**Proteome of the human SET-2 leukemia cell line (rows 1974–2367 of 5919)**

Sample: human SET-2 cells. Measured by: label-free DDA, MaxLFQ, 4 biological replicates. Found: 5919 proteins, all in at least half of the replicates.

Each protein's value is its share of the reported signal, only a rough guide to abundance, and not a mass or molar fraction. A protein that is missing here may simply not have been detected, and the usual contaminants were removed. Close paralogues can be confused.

• DAP3 – Small ribosomal subunit protein mS29	69 ppm
• MCFD2 – Multiple coagulation factor deficiency protein 2	69 ppm
• NCF4 – Neutrophil cytosol factor 4	69 ppm
• SPART – Spartin	69 ppm
• ALDH2 – Aldehyde dehydrogenase, mitochondrial	69 ppm
• FANCI – Fanconi anemia group I protein	69 ppm
• SGTA – Small glutamine-rich tetratricopeptide repeat-containing protein alpha	69 ppm
• RAP2B – Ras-related protein Rap-2b	69 ppm
• C11orf54 – Ester hydrolase C11orf54	69 ppm
• NCOR1 – Nuclear receptor corepressor 1	69 ppm
• HSPBP1 – Hsp70-binding protein 1	69 ppm
• FTO – Alpha-ketoglutarate-dependent dioxygenase FTO	69 ppm
• GPX7 – Glutathione peroxidase 7	68 ppm
• DDX27 – Probable ATP-dependent RNA helicase DDX27	68 ppm
• CLTB – Clathrin light chain B	68 ppm
• NCDN – Neurochondrin	68 ppm
• UBE4A – Ubiquitin conjugation factor E4 A	68 ppm
• GTF2F2 – General transcription factor IIF subunit 2	68 ppm
• UBAC1 – Ubiquitin-associated domain-containing protein 1	68 ppm
• NIPSNAP1 – Protein NipSnap homolog 1	68 ppm
• AAAS – Aladin	68 ppm
• ZC3H4 – Zinc finger CCCH domain-containing protein 4	68 ppm
• CLIP1 – CAP-Gly domain-containing linker protein 1	68 ppm
• TKFC – Triokinase/FMN cyclase	68 ppm
• TRRAP – Transformation/transcription domain-associated protein	68 ppm
• UTP18 – U3 small nucleolar RNA-associated protein 18 homolog	68 ppm
• MAN2C1 – Alpha-mannosidase 2C1	68 ppm
• MMUT – Methylmalonyl-CoA mutase, mitochondrial	68 ppm
• TUBGCP2 – Gamma-tubulin complex component 2	68 ppm
• ELOA – Elongin-A	68 ppm
• ATP6V0A2 – V-type proton ATPase 116 kDa subunit a 2	68 ppm
• GPD1L – Glycerol-3-phosphate dehydrogenase 1-like protein	68 ppm
• RECQL5 – ATP-dependent DNA helicase Q5	68 ppm, found in 3 of 4
• RAB18 – Ras-related protein Rab-18	68 ppm
• LSM12 – Protein LSM12	68 ppm
• PIGS – GPI-anchor transamidase component PIGS	67 ppm
• STXBP3 – Syntaxin-binding protein 3	67 ppm
• NCLN – BOS complex subunit NCLN	67 ppm
• EIF2B4 – Translation initiation factor eIF2B subunit delta	67 ppm
• CNPY3 – Protein canopy homolog 3	67 ppm
• NUP188 – Nucleoporin NUP188	67 ppm
• UBA3 – NEDD8-activating enzyme E1 catalytic subunit	67 ppm
• PSMG2 – Proteasome assembly chaperone 2	67 ppm
• WASHC5 – WASH complex subunit 5	67 ppm
• CNOT9 – CCR4-NOT transcription complex subunit 9	67 ppm
• PRKAA1 – 5'-AMP-activated protein kinase catalytic subunit alpha-1	67 ppm
• S100A13 – Protein S100-A13	67 ppm
• MEMO1 – Protein MEMO1	67 ppm
• GATAD2B – Transcriptional repressor p66-beta	67 ppm
• FIP1L1 – Pre-mRNA 3'-end-processing factor FIP1	67 ppm
• RAB21 – Ras-related protein Rab-21	67 ppm
• TM9SF3 – Transmembrane 9 superfamily member 3	67 ppm
• ARID1A – AT-rich interactive domain-containing protein 1A	67 ppm
• DYNLRB1 – Dynein light chain roadblock-type 1	67 ppm
• TMED4 – Transmembrane emp24 domain-containing protein 4	67 ppm
• EXOSC4 – Exosome complex component RRP41	67 ppm
• TEX10 – Testis-expressed protein 10	67 ppm
• ALDH6A1 – Methylmalonate-semialdehyde/malonate-semialdehyde dehydrogenase [acylating], mitochondrial	67 ppm
• ATP6V1H – V-type proton ATPase subunit H	67 ppm
• MAD2L1 – Mitotic spindle assembly checkpoint protein MAD2A	66 ppm
• RBM28 – RNA-binding protein 28	66 ppm
• CTBP2 – C-terminal-binding protein 2	66 ppm
• IST1 – IST1 homolog	66 ppm
• TMEM214 – Transmembrane protein 214	66 ppm
• GTF3C1 – General transcription factor 3C polypeptide 1	66 ppm
• HACD3 – Very-long-chain (3R)-3-hydroxyacyl-CoA dehydratase 3	66 ppm
• MTA1 – Metastasis-associated protein MTA1	66 ppm
• GPKOW – G-patch domain and KOW motifs-containing protein	66 ppm
• NOL6 – Nucleolar protein 6	66 ppm
• RPLP1 – Large ribosomal subunit protein P1	66 ppm
• ZC3H18 – Zinc finger CCCH domain-containing protein 18	66 ppm
• TUBGCP3 – Gamma-tubulin complex component 3	66 ppm
• ECI2 – Enoyl-CoA delta isomerase 2	66 ppm
• PPP4R3A – Serine/threonine-protein phosphatase 4 regulatory subunit 3A	66 ppm
• PPP1CC – Serine/threonine-protein phosphatase PP1-gamma catalytic subunit	66 ppm
• FDXR – NADPH:adrenodoxin oxidoreductase, mitochondrial	66 ppm
• INTS3 – Integrator complex subunit 3	66 ppm
• DEF6 – Differentially expressed in FDCP 6 homolog	65 ppm
• ATL2 – Atlastin-2	65 ppm
• PPIG – Peptidyl-prolyl cis-trans isomerase G	65 ppm
• ARHGAP4 – Rho GTPase-activating protein 4	65 ppm
• PHF6 – PHD finger protein 6	65 ppm
• VCPIP1 – Deubiquitinating protein VCPIP1	65 ppm
• AKR1C3 – Aldo-keto reductase family 1 member C3	65 ppm
• TBCD – Tubulin-specific chaperone D	65 ppm
• PHF3 – PHD finger protein 3	65 ppm
• NAPG – Gamma-soluble NSF attachment protein	65 ppm
• GLUL – Glutamine synthetase	65 ppm
• GTF3C5 – General transcription factor 3C polypeptide 5	65 ppm
• NDUFA13 – NADH dehydrogenase [ubiquinone] 1 alpha subcomplex subunit 13	65 ppm
• TOMM34 – Mitochondrial import receptor subunit TOM34	65 ppm
• CAPN2 – Calpain-2 catalytic subunit	65 ppm
• NAA25 – N-alpha-acetyltransferase 25, NatB auxiliary subunit	65 ppm
• FTSJ3 – pre-rRNA 2'-O-ribose RNA methyltransferase FTSJ3	65 ppm
• MTX1 – Metaxin-1	65 ppm
• MRPS9 – Small ribosomal subunit protein uS9m	65 ppm
• MORC2 – ATPase MORC2	64 ppm
• MRPS27 – Small ribosomal subunit protein mS27	64 ppm
• MBOAT7 – Membrane-bound acylglycerophosphatidylinositol O-acyltransferase MBOAT7	64 ppm
• CD36 – Platelet glycoprotein 4	64 ppm
• MRPS5 – Small ribosomal subunit protein uS5m	64 ppm
• LUC7L – Putative RNA-binding protein Luc7-like 1	64 ppm
• NIPSNAP3A – Protein NipSnap homolog 3A	64 ppm
• WRNIP1 – ATPase WRNIP1	64 ppm
• ESF1 – ESF1 homolog	64 ppm
• CISD1 – CDGSH iron-sulfur domain-containing protein 1	64 ppm
• RPRD1A – Regulation of nuclear pre-mRNA domain-containing protein 1A	64 ppm
• PRP4K – Serine/threonine-protein kinase PRP4 homolog	64 ppm
• CERS2 – Ceramide synthase 2	64 ppm
• IKBIP – Inhibitor of nuclear factor kappa-B kinase-interacting protein	64 ppm
• SNX6 – Sorting nexin-6	64 ppm
• PTRHD1 – Putative peptidyl-tRNA hydrolase PTRHD1	64 ppm
• NT5C3A – Cytosolic 5'-nucleotidase 3A	64 ppm
• CD82 – CD82 antigen	64 ppm
• NDUFAF2 – NADH dehydrogenase [ubiquinone] 1 alpha subcomplex assembly factor 2	64 ppm
• SCO1 – Protein SCO1 homolog, mitochondrial	63 ppm
• NUP88 – Nuclear pore complex protein Nup88	63 ppm
• MRPS34 – Small ribosomal subunit protein mS34	63 ppm
• CUL5 – Cullin-5	63 ppm
• ZRANB2 – Zinc finger Ran-binding domain-containing protein 2	63 ppm
• YTHDC1 – YTH domain-containing protein 1	63 ppm
• TOMM22 – Mitochondrial import receptor subunit TOM22 homolog	63 ppm
• HMOX2 – Heme oxygenase 2	63 ppm
• RBM6 – RNA-binding protein 6	63 ppm
• THOC1 – THO complex subunit 1	63 ppm
• ECHDC1 – Ethylmalonyl-CoA decarboxylase	63 ppm
• HMG20A – High mobility group protein 20A	63 ppm
• NUP35 – Nucleoporin NUP35	63 ppm
• PWP1 – Periodic tryptophan protein 1 homolog	63 ppm
• CPPED1 – Serine/threonine-protein phosphatase CPPED1	63 ppm
• EXOSC6 – Exosome complex component MTR3	63 ppm
• AP3D1 – AP-3 complex subunit delta-1	63 ppm
• IREB2 – Iron-responsive element-binding protein 2	63 ppm
• MRPL17 – Large ribosomal subunit protein bL17m	63 ppm
• PCCA – Propionyl-CoA carboxylase alpha chain, mitochondrial	63 ppm
• PRKAR2A – cAMP-dependent protein kinase type II-alpha regulatory subunit	62 ppm
• UBE4B – Ubiquitin conjugation factor E4 B	62 ppm
• TMX2 – Thioredoxin-related transmembrane protein 2	62 ppm
• RPIA – Ribose-5-phosphate isomerase	62 ppm
• PPME1 – Protein phosphatase methylesterase 1	62 ppm
• WDR44 – WD repeat-containing protein 44	62 ppm
• FXN – Frataxin, mitochondrial	62 ppm
• MFAP1 – Microfibrillar-associated protein 1	62 ppm
• WASHC2A – WASH complex subunit 2A	62 ppm
• RPL30 – Large ribosomal subunit protein eL30	62 ppm
• ITSN2 – Intersectin-2	62 ppm
• POLR1B – DNA-directed RNA polymerase I subunit RPA2	62 ppm
• KIT – Mast/stem cell growth factor receptor Kit	62 ppm
• ERLIN2 – Erlin-2	62 ppm
• TFIP11 – Tuftelin-interacting protein 11	62 ppm
• EXOC7 – Exocyst complex component 7	62 ppm
• MRPS2 – Small ribosomal subunit protein uS2m	62 ppm
• TMA16 – Translation machinery-associated protein 16	62 ppm
• ZC3H11A – Zinc finger CCCH domain-containing protein 11A	62 ppm
• TXNDC9 – Thioredoxin domain-containing protein 9	62 ppm
• TPMT – Thiopurine S-methyltransferase	62 ppm
• USP4 – Ubiquitin carboxyl-terminal hydrolase 4	62 ppm
• SEC23A – Protein transport protein Sec23A	62 ppm
• MAP1S – Microtubule-associated protein 1S	62 ppm
• OSTF1 – Osteoclast-stimulating factor 1	62 ppm
• TPM1 – Tropomyosin alpha-1 chain	62 ppm
• NOP14 – Nucleolar protein 14	62 ppm
• NDUFAF4 – NADH dehydrogenase [ubiquinone] 1 alpha subcomplex assembly factor 4	61 ppm
• PDXDC1 – Pyridoxal-dependent decarboxylase domain-containing protein 1	61 ppm
• SH3GLB2 – Endophilin-B2	61 ppm
• PPP1R10 – Serine/threonine-protein phosphatase 1 regulatory subunit 10	61 ppm
• DDX56 – Probable ATP-dependent RNA helicase DDX56	61 ppm
• ANKHD1 – Ankyrin repeat and KH domain-containing protein 1	61 ppm
• TRMT1L – tRNA (guanine(27)-N(2))-dimethyltransferase	61 ppm
• TBC1D5 – TBC1 domain family member 5	61 ppm
• ATG3 – Ubiquitin-like-conjugating enzyme ATG3	61 ppm
• MRPS7 – Small ribosomal subunit protein uS7m	61 ppm
• LZIC – Protein LZIC	61 ppm
• FASTKD2 – FAST kinase domain-containing protein 2, mitochondrial	61 ppm
• SQLE – Squalene monooxygenase	61 ppm
• TP53 – Cellular tumor antigen p53	61 ppm
• OXA1L – Mitochondrial inner membrane protein OXA1L	61 ppm
• NELFA – Negative elongation factor A	60 ppm
• PTPN7 – Tyrosine-protein phosphatase non-receptor type 7	60 ppm
• DIABLO – Diablo IAP-binding mitochondrial protein	60 ppm
• PAPOLA – Poly(A) polymerase alpha	60 ppm
• ARMC8 – Armadillo repeat-containing protein 8	60 ppm
• DCUN1D1 – DCN1-like protein 1	60 ppm
• UBR7 – Putative E3 ubiquitin-protein ligase UBR7	60 ppm
• DFFA – DNA fragmentation factor subunit alpha	60 ppm
• BAG5 – BAG family molecular chaperone regulator 5	60 ppm
• LIG3 – DNA ligase 3	60 ppm
• COPZ1 – Coatomer subunit zeta-1	60 ppm
• TRIM33 – E3 ubiquitin-protein ligase TRIM33	60 ppm
• GRHPR – Glyoxylate reductase/hydroxypyruvate reductase	60 ppm
• TACC1 – Transforming acidic coiled-coil-containing protein 1	60 ppm
• CROCC – Rootletin	60 ppm
• DDX10 – Probable ATP-dependent RNA helicase DDX10	60 ppm
• GABPA – GA-binding protein alpha chain	60 ppm
• PHKB – Phosphorylase b kinase regulatory subunit beta	60 ppm
• YME1L1 – ATP-dependent zinc metalloprotease YME1L1	60 ppm
• CSTF1 – Cleavage stimulation factor subunit 1	60 ppm
• OSGEP – tRNA N6-adenosine threonylcarbamoyltransferase	60 ppm
• CRYZ – Quinone oxidoreductase	60 ppm
• NIFK – MKI67 FHA domain-interacting nucleolar phosphoprotein	60 ppm
• PPP4R2 – Serine/threonine-protein phosphatase 4 regulatory subunit 2	60 ppm
• NARS2 – Asparaginyl-tRNA synthetase	60 ppm
• BRD3 – Bromodomain-containing protein 3	59 ppm
• TAOK3 – Serine/threonine-protein kinase TAO3	59 ppm
• TERF2IP – Telomeric repeat-binding factor 2-interacting protein 1	59 ppm
• MIA2 – Melanoma inhibitory activity protein 2	59 ppm
• ETHE1 – Persulfide dioxygenase ETHE1, mitochondrial	59 ppm
• NCSTN – Nicastrin	59 ppm
• CCDC12 – Coiled-coil domain-containing protein 12	59 ppm
• ARHGEF7 – Rho guanine nucleotide exchange factor 7	59 ppm
• SLC2A3/SLC2A14 – Solute carrier family 2, facilitated glucose transporter member 3	59 ppm
• RELA – RELA protein	59 ppm
• RBM12B – RNA-binding protein 12B	59 ppm
• EPHX1 – Epoxide hydrolase 1	59 ppm
• CARS2 – Probable cysteine--tRNA ligase, mitochondrial	59 ppm
• RUFY1 – RUN and FYVE domain-containing protein 1	59 ppm
• INPP5B – Type II inositol 1,4,5-trisphosphate 5-phosphatase	59 ppm
• PPIP5K2 – Inositol hexakisphosphate and diphosphoinositol-pentakisphosphate kinase 2	59 ppm
• CHD1L – Chromodomain-helicase-DNA-binding protein 1-like	59 ppm
• SDF2L1 – Stromal cell-derived factor 2-like protein 1	59 ppm
• TOR1AIP2 – Torsin-1A-interacting protein 2	59 ppm
• ATP7B – Copper-transporting ATPase 2	58 ppm
• ARHGAP25 – Rho GTPase-activating protein 25	58 ppm
• VPS25 – Vacuolar protein-sorting-associated protein 25	58 ppm
• CFDP1 – Craniofacial development protein 1	58 ppm
• NUCKS1 – Nuclear ubiquitous casein and cyclin-dependent kinase substrate 1	58 ppm
• MPDU1 – Mannose-P-dolichol utilization defect 1 protein	58 ppm
• SETD3 – Actin-histidine N-methyltransferase	58 ppm
• INTS1 – Integrator complex subunit 1	58 ppm
• POLR2C – DNA-directed RNA polymerase II subunit RPB3	58 ppm
• MYO1C – Unconventional myosin-Ic	58 ppm
• PSMG1 – Proteasome assembly chaperone 1	58 ppm
• RABEP1 – Rab GTPase-binding effector protein 1	58 ppm
• AGFG1 – Arf-GAP domain and FG repeat-containing protein 1	58 ppm
• MYO9B – Unconventional myosin-IXb	58 ppm
• PDCD6 – Programmed cell death protein 6	58 ppm
• CASP4 – Caspase-4	58 ppm
• MRPL49 – Large ribosomal subunit protein mL49	58 ppm
• CYB5R1 – NADH-cytochrome b5 reductase 1	58 ppm
• MAP2K3 – Dual specificity mitogen-activated protein kinase kinase 3	58 ppm
• NELFB – Negative elongation factor B	58 ppm
• LRCH3 – DISP complex protein LRCH3	57 ppm
• ARHGAP35 – Rho GTPase-activating protein 35	57 ppm
• PSMF1 – Proteasome inhibitor PI31 subunit	57 ppm
• YARS2 – Tyrosine--tRNA ligase, mitochondrial	57 ppm
• NAV1 – Neuron navigator 1	57 ppm, found in 2 of 4
• GABARAPL2 – Gamma-aminobutyric acid receptor-associated protein-like 2	57 ppm
• GSE1 – Genetic suppressor element 1	57 ppm
• CHID1 – Chitinase domain-containing protein 1	57 ppm
• CNN3 – Calponin-3	57 ppm
• LARS2 – Leucine--tRNA ligase, mitochondrial	57 ppm
• UTP4 – U3 small nucleolar RNA-associated protein 4 homolog	57 ppm
• RAD23A – UV excision repair protein RAD23 homolog A	57 ppm
• COASY – Bifunctional coenzyme A synthase	57 ppm
• FAHD1 – Oxaloacetate tautomerase FAHD1, mitochondrial	57 ppm
• BTAF1 – TATA-binding protein-associated factor 172	57 ppm
• KIFC1 – Kinesin-like protein KIFC1	57 ppm
• TLE3 – Transducin-like enhancer protein 3	56 ppm
• PUM1 – Pumilio homolog 1	56 ppm
• NUP58 – Nucleoporin p58/p45	56 ppm
• GCA – Grancalcin	56 ppm
• MCCC2 – Methylcrotonoyl-CoA carboxylase beta chain, mitochondrial	56 ppm
• PCK2 – Phosphoenolpyruvate carboxykinase [GTP], mitochondrial	56 ppm
• NOC4L – Nucleolar complex protein 4 homolog	56 ppm
• PPP6C – Serine/threonine-protein phosphatase 6 catalytic subunit	56 ppm
• SCRIB – Protein scribble homolog	56 ppm
• ACOT9 – Acyl-coenzyme A thioesterase 9, mitochondrial	56 ppm
• MTMR12 – Myotubularin-related protein 12	56 ppm
• POFUT1 – GDP-fucose protein O-fucosyltransferase 1	56 ppm
• NDUFS8 – NADH dehydrogenase [ubiquinone] iron-sulfur protein 8, mitochondrial	56 ppm
• KIF2A – Kinesin-like protein KIF2A	56 ppm
• NPC2 – NPC intracellular cholesterol transporter 2	56 ppm
• HDHD2 – Haloacid dehalogenase-like hydrolase domain-containing protein 2	56 ppm
• LCLAT1 – Lysocardiolipin acyltransferase 1	56 ppm
• VIRMA – Protein virilizer homolog	56 ppm
• PPP1R8 – Nuclear inhibitor of protein phosphatase 1	56 ppm
• GALC – Galactocerebrosidase	56 ppm
• QRICH1 – Transcriptional regulator QRICH1	56 ppm
• TSG101 – Tumor susceptibility gene 101 protein	55 ppm
• STX4 – Syntaxin-4	55 ppm
• MAPKAPK3 – MAP kinase-activated protein kinase 3	55 ppm
• MRPS25 – Small ribosomal subunit protein mS25	55 ppm
• MRPL15 – Large ribosomal subunit protein uL15m	55 ppm
• OGFOD2 – 2-oxoglutarate and iron-dependent oxygenase domain-containing protein 2	55 ppm, found in 2 of 4
• CCDC9 – Coiled-coil domain-containing protein 9	55 ppm
• IFI35 – Interferon-induced 35 kDa protein	55 ppm
• CCDC88A – Girdin	55 ppm
• NHP2 – H/ACA ribonucleoprotein complex subunit 2	55 ppm
• TRAFD1 – TRAF-type zinc finger domain-containing protein 1	55 ppm
• SLC25A22 – Mitochondrial glutamate carrier 1	55 ppm
• ATP6V1G1 – V-type proton ATPase subunit G 1	55 ppm
• MCTS1 – Malignant T-cell-amplified sequence 1	55 ppm
• NDC80 – Kinetochore protein NDC80 homolog	55 ppm
• MRPL45 – Large ribosomal subunit protein mL45	55 ppm
• JUP – Junction plakoglobin	55 ppm
• HCCS – Holocytochrome c-type synthase	55 ppm
• PCCB – Propionyl-CoA carboxylase beta chain, mitochondrial	55 ppm
• NEDD8 – NEDD8 ubiquitin like modifier	54 ppm
• PTPN12 – Tyrosine-protein phosphatase non-receptor type 12	54 ppm
• CCNT1 – Cyclin-T1	54 ppm
• RTCA – RNA 3'-terminal phosphate cyclase	54 ppm
• DAD1 – Dolichyl-diphosphooligosaccharide--protein glycosyltransferase subunit DAD1	54 ppm
• ACSF2 – Medium-chain acyl-CoA ligase ACSF2, mitochondrial	54 ppm
• TRMT6 – tRNA (adenine(58)-N(1))-methyltransferase non-catalytic subunit TRM6	54 ppm
• FNBP1 – Formin-binding protein 1	54 ppm
• DIDO1 – Death-inducer obliterator 1	54 ppm
• NCKAP1 – Nck-associated protein 1	54 ppm
• STRBP – Spermatid perinuclear RNA-binding protein	54 ppm
• ZC3H14 – Zinc finger CCCH domain-containing protein 14	54 ppm
• GCLM – Glutamate--cysteine ligase regulatory subunit	54 ppm
• CAVIN1 – Caveolae-associated protein 1	54 ppm
• SPCS3 – Signal peptidase complex subunit 3	54 ppm
• XRCC1 – DNA repair protein XRCC1	54 ppm
• TRMT112 – Multifunctional methyltransferase subunit TRM112-like protein	54 ppm
• CMPK2 – UMP-CMP kinase 2, mitochondrial	54 ppm
• MCCC1 – Methylcrotonoyl-CoA carboxylase subunit alpha, mitochondrial	54 ppm
• UTP15 – U3 small nucleolar RNA-associated protein 15 homolog	54 ppm
• ZNF598 – E3 ubiquitin-protein ligase ZNF598	54 ppm
• PNKP – Bifunctional polynucleotide phosphatase/kinase	54 ppm
• RAB11FIP1 – Rab11 family-interacting protein 1	54 ppm
• EML3 – Echinoderm microtubule-associated protein-like 3	54 ppm
• PGM3 – Phosphoacetylglucosamine mutase	53 ppm
• RCN2 – Reticulocalbin-2	53 ppm
• CSTF3 – Cleavage stimulation factor subunit 3	53 ppm
• RANBP9 – Ran-binding protein 9	53 ppm
• NDUFV2 – NADH dehydrogenase [ubiquinone] flavoprotein 2, mitochondrial	53 ppm
• WIPF1 – WAS/WASL-interacting protein family member 1	53 ppm
• TM9SF2 – Transmembrane 9 superfamily member 2	53 ppm
• NELFCD – Negative elongation factor C/D	53 ppm
• USP47 – Ubiquitin carboxyl-terminal hydrolase 47	53 ppm
• SEC24D – Protein transport protein Sec24D	53 ppm
• ACBD3 – Golgi resident protein GCP60	53 ppm
• ITPR1 – Inositol 1,4,5-trisphosphate-gated calcium channel ITPR1	53 ppm
• SBNO1 – Protein strawberry notch homolog 1	53 ppm
• AGPAT3 – 1-acyl-sn-glycerol-3-phosphate acyltransferase gamma	53 ppm
• SLC25A13 – Electrogenic aspartate/glutamate antiporter SLC25A13, mitochondrial	53 ppm
• OGA – Protein O-GlcNAcase	53 ppm
• SMPD4 – Sphingomyelin phosphodiesterase 4	53 ppm
• GEMIN4 – Gem-associated protein 4	53 ppm
• ABHD14B – Putative protein-lysine deacylase ABHD14B	53 ppm
• ZEB2 – Zinc finger E-box-binding homeobox 2	53 ppm
• CCDC22 – Coiled-coil domain-containing protein 22	53 ppm
• ZMYM4 – Zinc finger MYM-type protein 4	53 ppm
• ASF1B – Histone chaperone ASF1B	53 ppm
• ABCD3 – ATP-binding cassette sub-family D member 3	53 ppm
• UBE2V2 – Ubiquitin-conjugating enzyme E2 variant 2	53 ppm
• PPP2R5D – Serine/threonine-protein phosphatase 2A 56 kDa regulatory subunit delta isoform	53 ppm
• PRKRA – Interferon-inducible double-stranded RNA-dependent protein kinase activator A	52 ppm
• AARS2 – Alanine--tRNA ligase, mitochondrial	52 ppm
• RABL6 – Rab-like protein 6	52 ppm
• CTSL – Procathepsin L	52 ppm
• WDR5 – WD repeat-containing protein 5	52 ppm
• PREX1 – Phosphatidylinositol 3,4,5-trisphosphate-dependent Rac exchanger 1 protein	52 ppm
• POGZ – Pogo transposable element with ZNF domain	52 ppm
• CD99 – CD99 antigen	52 ppm
• RREB1 – Ras-responsive element-binding protein 1	52 ppm
• GTF3C4 – General transcription factor 3C polypeptide 4	52 ppm
• VPS26B – Vacuolar protein sorting-associated protein 26B	52 ppm
• ISOC1 – Isochorismatase domain-containing protein 1	52 ppm
• GID8 – Glucose-induced degradation protein 8 homolog	52 ppm
• PPP1R18 – Phostensin	52 ppm
• SLC25A20 – Mitochondrial carnitine/acylcarnitine carrier protein	52 ppm
• GOLIM4 – Golgi integral membrane protein 4	52 ppm
• DDX52 – Probable ATP-dependent RNA helicase DDX52	52 ppm
• TARS2 – Threonine--tRNA ligase, mitochondrial	52 ppm
• DGLUCY – D-glutamate cyclase, mitochondrial	52 ppm
• ZNF512 – Zinc finger protein 512	52 ppm
• MBD3 – Methyl-CpG-binding domain protein 3	52 ppm
• GRIPAP1 – GRIP1-associated protein 1	52 ppm
• SEL1L – Protein sel-1 homolog 1	52 ppm
• ARFIP1 – Arfaptin-1	52 ppm
• UFL1 – E3 UFM1-protein ligase 1	52 ppm
• AKAP9 – A-kinase anchor protein 9	52 ppm
• SLC25A12 – Electrogenic aspartate/glutamate antiporter SLC25A12, mitochondrial	52 ppm
• CBX1 – Chromobox protein homolog 1	52 ppm
• AKAP8L – A-kinase anchor protein 8-like	51 ppm
• MRPL13 – Large ribosomal subunit protein uL13m	51 ppm
• COPS6 – COP9 signalosome complex subunit 6	51 ppm
• PFDN4 – Prefoldin subunit 4	51 ppm
• YKT6 – Synaptobrevin homolog YKT6	51 ppm
• AGO2 – Protein argonaute-2	51 ppm
• SPEN – Msx2-interacting protein	51 ppm
• RAB8B – Ras-related protein Rab-8B	51 ppm
• C1orf50 – Uncharacterized protein C1orf50	51 ppm
• PEX19/DCAF8 – Peroxisomal biogenesis factor 19	51 ppm
• MRPS23 – Small ribosomal subunit protein mS23	51 ppm
• POGLUT3 – Protein O-glucosyltransferase 3	51 ppm
• PARN – Poly(A)-specific ribonuclease PARN	51 ppm
• SSU72 – RNA polymerase II subunit A C-terminal domain phosphatase SSU72	51 ppm
• CRTAP – Cartilage-associated protein	51 ppm
• GOLPH3 – Golgi phosphoprotein 3	51 ppm
• BCR – Breakpoint cluster region protein	51 ppm
• KRR1 – KRR1 small subunit processome component homolog	51 ppm
• SUMF2 – Inactive C-alpha-formylglycine-generating enzyme 2	51 ppm